== frataxin (fxn), Danio rerio [ENSDARP00000115873] ==

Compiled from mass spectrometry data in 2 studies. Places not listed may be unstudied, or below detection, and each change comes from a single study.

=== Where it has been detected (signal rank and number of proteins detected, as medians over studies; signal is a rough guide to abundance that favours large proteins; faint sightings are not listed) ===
ventricle: no. 2200 of 5000 (1 study)
sperm: no. 2800 of 4700 (1 study)
atrium: no. 3000 of 5300 (1 study)